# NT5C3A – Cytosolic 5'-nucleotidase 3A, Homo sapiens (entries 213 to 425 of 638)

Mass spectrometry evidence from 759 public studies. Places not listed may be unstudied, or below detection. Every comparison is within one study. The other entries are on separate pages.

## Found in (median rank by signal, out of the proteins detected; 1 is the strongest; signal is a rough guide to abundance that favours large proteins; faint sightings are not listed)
* HCCLM3 cells; rank 2400 of 5800 (1 study)
* jejunal mucosa; rank 2600 of 6400 (1 study)
* kidney tubulointerstitium; rank 2700 of 6800 (1 study)
* colon organoids; rank 2800 of 7500 (1 study)
* 293T cells (Homo sapiens with Severe acute respiratory syndrome coronavirus 2); rank 2800 of 7600 (1 study)
* RKO cells; rank 2500 of 5900 (5 studies, 2100 to 3400)
* vertebra bone marrow; rank 2400 of 5400 (1 study)
* HGEK-16 gingival keratinocytes; rank 1800 of 3100 (1 study)
* intestinal epithelial cell monolayers; rank 2400 of 5500 (1 study)
* iPSC-derived neuronal cells; rank 2900 of 7600 (1 study)
* memory T cells; rank 2400 of 5500 (1 study)
* bronchial epithelial cells (Homo sapiens with Severe acute respiratory syndrome-related coronavirus); rank 2400 of 5400 (1 study)
* pheochromocytoma cells; rank 2000 of 3600 (1 study)
* DAOY cells; rank 2800 of 7000 (1 study)
* anterior lens capsule; rank 2400 of 5500 (1 study)
* astrocytes (Homo sapiens with Human immunodeficiency virus 1 with Severe acute respiratory syndrome coronavirus 2); rank 2500 of 5600 (1 study)
* HT-1080 cells; rank 3100 of 8500 (2 studies, 2800 to 3300)
* JeKo-1 cells; rank 2500 of 5500 (1 study)
* Caco-2 cells; rank 2500 of 5800 (2 studies, 2500 to 2600)
* lung; rank 3100 of 8800 (3 studies, 3000 to 3700)
* SUM159PT cells; rank 2500 of 5600 (5 studies, 1500 to 3100)
* induced neurons; rank 2700 of 6700 (4 studies, 730 to 4000)
* pancreas; rank 2700 of 6300 (2 studies, 2600 to 2700)
* BLM cells; rank 2900 of 7700 (1 study)
* MO3.13 cells; rank 1900 of 3200 (1 study)
* NCI-H1975 cells; rank 3000 of 7900 (1 study)
* transplanted colon organoids; rank 2300 of 4700 (1 study)
* SCC13 cells; rank 2200 of 4400 (1 study)
* HFFF2 cells (Homo sapiens with Human betaherpesvirus 5); rank 2800 of 6800 (1 study)
* keratinocytes; rank 2100 of 4000 (3 studies, 2100 to 2700)
* bladder cancer cell lines; rank 2400 of 4900 (1 study)
* DLD-1 cells; rank 3200 of 8900 (3 studies, 2400 to 4700)
* N/TERT keratinocytes; rank 2300 of 4700 (1 study)
* glioblastoma stem cells; rank 1800 of 2900 (2 studies, 1500 to 2200)
* K562 cells; rank 2600 of 6000 (18 studies, middle half 2200 to 3100)
* SK-N-BE(2) cells (Homo sapiens with Human alphaherpesvirus 3); rank 2500 of 5600 (1 study)
* skull bone marrow; rank 2200 of 4300 (1 study)
* glioblastoma cells; rank 3200 of 8700 (2 studies, 1800 to 4600)
* SNU-423 cells; rank 2800 of 6600 (1 study)
* head and neck squamous cell carcinoma tumor; rank 3300 of 9200 (1 study)
* MRC-5 cells; rank 2000 of 3500 (1 study)
* ME-1 cells; rank 2600 of 5800 (1 study)
* macrophages; rank 2100 of 3900 (1 study)
* MCF7 cells; rank 2600 of 5900 (19 studies, middle half 2100 to 2900)
* Caki-2 cells; rank 2000 of 3300 (1 study)
* NCI-H292 cells; rank 2700 of 6000 (1 study)
* H4 cells; rank 2500 of 5100 (1 study)
* SKOV3-IP1 cells; rank 2700 of 6300 (1 study)
* chronic lymphocytic leukemia cells; rank 2100 of 3800 (3 studies, 1900 to 2900)
* iPSC-derived macrophages; rank 3300 of 9100 (1 study)
* SK-N-BE(2)-C cells; rank 2400 of 4700 (1 study)
* NCI-H1568 cells; rank 3000 of 7200 (1 study)
* JSQ-3 cells; rank 2000 of 3300 (1 study)
* SK-MEL-28 cells; rank 3600 of 11000 (1 study)
* HEK293 cells; rank 2900 of 7000 (32 studies, middle half 2600 to 3500)
* pancreatic tumor epithelium; rank 2000 of 3200 (1 study)
* MEG-01 cells; rank 3000 of 7300 (2 studies, 2700 to 3300)
* neural progenitor cells; rank 2900 of 6700 (2 studies, 2000 to 3800)
* Hep3B2.1-7 cells; rank 2900 of 6600 (1 study)
* HEK293T cells; rank 2800 of 6400 (25 studies, middle half 2100 to 3600)
* OE33 cells; rank 2600 of 5500 (1 study)
* A375 cells; rank 2800 of 6200 (10 studies, middle half 2500 to 3300)
* OE19 cells; rank 2000 of 3200 (1 study)
* MelJuSo cells; rank 2900 of 6700 (1 study)
* embryoid bodies; rank 3000 of 7200 (1 study)
* neural stem cells; rank 3300 of 8400 (2 studies, 3100 to 3400)
* mammary xenograft tumor (Homo sapiens with Mus musculus); rank 3200 of 8100 (1 study)
* NB1 cells; rank 3300 of 8300 (2 studies, 2500 to 4100)
* ovarian clear cell carcinoma cells; rank 2800 of 6100 (1 study)
* A549-ACE2 cells (Homo sapiens with Severe acute respiratory syndrome coronavirus 2); rank 2700 of 5700 (3 studies, 940 to 3200)
* leukemic stem/progenitor cells; rank 3200 of 7800 (1 study)
* colon mucosa; rank 2200 of 3700 (4 studies, 1400 to 2700)
* LNCaP AI cells; rank 3000 of 6700 (1 study)
* mesenchymal stem cells; rank 3000 of 6900 (2 studies, 1400 to 4600)
* CD4+ T cells; rank 3200 of 7700 (2 studies)
* GAMG cells; rank 3000 of 6600 (1 study)
* OV81.2 cells; rank 3100 of 7200 (1 study)
* exocrine pancreas; rank 3000 of 6700 (1 study)
* A549-ACE2 cells; rank 2800 of 5700 (3 studies, 1100 to 3300)
* fibroblasts; rank 3100 of 7000 (4 studies, 1900 to 3700)
* 1BR3-hTERT cells; rank 3200 of 7400 (1 study)
* astrocytes (Homo sapiens with Severe acute respiratory syndrome coronavirus 2); rank 2800 of 5600 (1 study)
* BE(2)-C cells; rank 3200 of 7400 (1 study)
* HCT116 cells; rank 3000 of 6500 (20 studies, middle half 2600 to 3300)
* U2OS cells; rank 3100 of 6700 (11 studies, middle half 2400 to 3800)
* hTERT RPE-1 cells; rank 3300 of 7800 (2 studies, 2200 to 4400)
* MCF10A cells; rank 3200 of 7200 (5 studies, 2700 to 3900)
* liver metastasis; rank 3200 of 7000 (1 study)
* blood neutrophils; rank 2400 of 4000 (5 studies, 1200 to 2600)
* OKF6/TERT1 cells; rank 2500 of 4100 (1 study)
* astrocytes; rank 2900 of 5600 (1 study)
* HPNE cells; rank 2700 of 4900 (1 study)
* bile duct; rank 2600 of 4600 (1 study)
* pancreatic cancer cells; rank 3200 of 7000 (2 studies, 2400 to 4100)
* Caki-1 cells; rank 2200 of 3400 (1 study)
* HEK293A cells; rank 2600 of 4400 (1 study)
* SK-OV-3 cells; rank 2700 of 4800 (3 studies, 2000 to 3400)
* H1299 cells; rank 3400 of 7500 (2 studies, 3200 to 3500)
* OVCAR-3 cells; rank 3600 of 8700 (2 studies, 2500 to 4700)
* ileum; rank 2300 of 3500 (1 study)
* liver; rank 2800 of 5100 (5 studies, 1400 to 3900)
* prostate cancer cells; rank 3800 of 9600 (1 study)
* enteroids; rank 3100 of 6300 (1 study)
* CD4+CCR6+ T cells; rank 2800 of 5000 (1 study)
* D283 Med cells; rank 3800 of 9600 (1 study)
* Huh7 cells; rank 3400 of 7400 (9 studies, middle half 2100 to 4000)
* PC-3 cells; rank 3100 of 6400 (7 studies, 2200 to 3800)
* choroid plexus organoids; rank 3100 of 6300 (1 study)
* dermal fibroblasts; rank 3000 of 5800 (6 studies, 2300 to 4200)
* HepG2 cells; rank 3300 of 7000 (14 studies, middle half 2800 to 3800)
* C3A cells; rank 2300 of 3400 (1 study)
* patient-derived glioblastoma cells; rank 2500 of 4100 (1 study)
* THP-1 cells (Homo sapiens with Semliki Forest virus); rank 2800 of 4900 (1 study)
* LPS141 cells; rank 3600 of 8200 (1 study)
* lung tumor; rank 3200 of 6600 (3 studies, 3000 to 3400)
* THP-1 macrophages; rank 2900 of 5500 (3 studies, 1900 to 4000)
* HBEC3-KT cells; rank 2700 of 4600 (1 study)
* PNT1A cells; rank 2900 of 5300 (1 study)
* melanoma; rank 3400 of 7400 (2 studies, 3300 to 3600)
* HAP1 cells; rank 3400 of 7100 (9 studies, middle half 2500 to 3800)
* mammary epithelial and breast cancer cell lines; rank 2600 of 4300 (1 study)
* KG-1a cells; rank 3100 of 6000 (1 study)
* naive T cells; rank 2900 of 5400 (1 study)
* cerebral organoids; rank 3300 of 6800 (5 studies, 2900 to 4900)
* TIG-3 cells; rank 3300 of 6700 (1 study)
* MOLM-13 cells; rank 3300 of 6600 (2 studies, 2300 to 4200)
* MIA PaCa-2 cells; rank 3100 of 6100 (6 studies, 1900 to 4100)
* U1 cells (Homo sapiens with Human immunodeficiency virus 1); rank 3200 of 6400 (1 study)
* CaOV3 cells; rank 2900 of 5000 (1 study)
* pleura; rank 3000 of 5500 (1 study)
* pluripotent stem cells; rank 3000 of 5600 (1 study)
* PSN1 cells; rank 3800 of 8900 (1 study)
* fibroblasts (Homo sapiens with Murine respirovirus); rank 3500 of 7300 (1 study)
* Merkel cell carcinoma xenograft tumor (Homo sapiens with Mus musculus); rank 4200 of 11000 (1 study)
* induced pluripotent stem cells; rank 3600 of 7800 (13 studies, middle half 2600 to 3800)
* SH-SY5Y cells; rank 3800 of 8400 (9 studies, middle half 3600 to 3900)
* HLE-B3 cells; rank 2800 of 4600 (1 study)
* ACHN cells; rank 2400 of 3400 (1 study)
* HEL92.1.7 cells; rank 3100 of 5800 (1 study)
* IMR-90 cells; rank 3600 of 7500 (1 study)
* OPM-2 cells; rank 3700 of 8100 (1 study)
* COR-L24 cells; rank 3800 of 8500 (1 study)
* synovial membrane; rank 3400 of 7000 (1 study)
* MDA-MB-415 cells; rank 2600 of 4000 (1 study)
* SCaBER cells; rank 3100 of 5400 (1 study)
* 143B cells; rank 2800 of 4500 (1 study)
* THP-1 cells; rank 3200 of 5900 (9 studies, middle half 2700 to 3800)
* HUVEC-CS cells; rank 3200 of 5900 (1 study)
* CuFi-5 cells; rank 2600 of 3700 (1 study)
* heart; rank 2700 of 4200 (1 study)
* occipital artery; rank 2700 of 4200 (1 study)
* coronary artery smooth muscle cells; rank 2700 of 4000 (1 study)
* AML cells; rank 3300 of 6000 (3 studies, 3000 to 4000)
* iPSC-derived cardiomyocytes; rank 3300 of 6200 (3 studies, 2600 to 5100)
* dermal microvascular endothelial cells; rank 3500 of 6700 (2 studies, 2900 to 4000)
* SKM-1 cells; rank 3300 of 6000 (1 study)
* H460 cells; rank 2900 of 4800 (2 studies, 2000 to 3900)
* U-937 cells; rank 3200 of 5800 (5 studies, 940 to 3600)
* umbilical vein endothelial cells; rank 3200 of 5600 (2 studies, 2300 to 4000)
* peripheral blood leukemia cells; rank 3200 of 5700 (2 studies)
* JHOC-5 cells; rank 3500 of 6900 (2 studies, 3400 to 3700)
* HEL cells; rank 3200 of 5500 (1 study)
* A375R cells; rank 3200 of 5600 (1 study)
* luminal progenitor cells; rank 3300 of 5800 (1 study)
* HEK293 Flp-In cells; rank 3900 of 8400 (1 study)
* AC16 cells; rank 3500 of 6500 (2 studies, 3100 to 3900)
* T cells; rank 2800 of 4200 (2 studies, 2700 to 2900)
* HCT-15 cells; rank 3300 of 5900 (2 studies, 2600 to 4000)
* HD-MB03 cells; rank 2900 of 4300 (2 studies, 2400 to 3300)
* right atrial appendage; rank 2700 of 3900 (1 study)
* SK-MEL-239 cells; rank 3000 of 4700 (1 study)
* EA.hy926 cells; rank 3900 of 7900 (2 studies, 3700 to 4100)
* tumor pericytes; rank 3300 of 5600 (1 study)
* oral squamous cell carcinoma; rank 3000 of 4600 (1 study)
* UT-7 cells; rank 3400 of 5900 (1 study)
* colon cancer cells; rank 3400 of 6100 (1 study)
* differentiated neural progenitor cells; rank 3400 of 5900 (1 study)
* UM-UC-3 cells; rank 3200 of 5200 (1 study)
* esophagus; rank 3400 of 5900 (2 studies, 3300 to 3500)
* A549-ACE2 cells (Homo sapiens with Severe acute respiratory syndrome-related coronavirus); rank 3300 of 5700 (1 study)
* HFFF2 cells; rank 3600 of 6700 (1 study)
* U251 cells; rank 3600 of 6600 (2 studies, 3500 to 3700)
* embryonic stem cells; rank 3800 of 7200 (5 studies, 3000 to 5000)
* PANC-1 cells; rank 3900 of 7800 (3 studies, 2900 to 4300)
* Jurkat cells; rank 3700 of 6800 (9 studies, middle half 3300 to 4400)
* HUVEC; rank 3900 of 7500 (4 studies, 2200 to 5200)
* ARPE-19 cells; rank 4100 of 8300 (1 study)
* iPSC-derived neurons; rank 3700 of 6900 (5 studies, 3200 to 4500)
* Ewing sarcoma cells; rank 3800 of 7300 (1 study)
* neurons; rank 3400 of 5800 (1 study)
* colorectal adenoma; rank 3600 of 6300 (2 studies)
* HEK293T cells (Homo sapiens with Severe acute respiratory syndrome coronavirus 2); rank 3300 of 5200 (1 study)
* AMO-1 cells; rank 3300 of 5300 (1 study)
* iPSC-derived midbrain dopaminergic neurons; rank 3700 of 6800 (2 studies, 3400 to 4100)
* iPSC-derived astrocytes; rank 3600 of 6100 (2 studies, 3100 to 4000)
* monocyte-derived macrophages; rank 3500 of 5800 (5 studies, 1200 to 4300)
* BT40 cells; rank 3100 of 4600 (1 study)
* KURAMOCHI cells; rank 3300 of 5100 (1 study)
* iPSC-derived astrocytes (Homo sapiens with JC polyomavirus); rank 4000 of 7600 (1 study)
* cerebral cortex; rank 3400 of 5600 (1 study)
* proximal tubular epithelial cells; rank 3700 of 6400 (1 study)
* ovarian tumor; rank 4000 of 7300 (3 studies, 3300 to 4700)
* KM12L4a cells; rank 3500 of 5600 (1 study)
* QBI-293 cells; rank 3900 of 7000 (1 study)
* SaOS-2 cells; rank 3400 of 5400 (2 studies, 2600 to 4200)
* valve interstitial cells; rank 4100 of 7600 (1 study)
* HFF-1 cells; rank 4000 of 7200 (2 studies, 3100 to 4900)
* placenta barrier model; rank 3900 of 7000 (1 study)
* Ishikawa cells; rank 3900 of 6800 (1 study)
* double-positive cells; rank 3600 of 5800 (1 study)
* pelvis; rank 3500 of 5400 (1 study)
* SK-N-BE(2) cells; rank 3800 of 6600 (2 studies, 3000 to 4600)
* LNCaP cells; rank 3700 of 6300 (5 studies, 1100 to 4000)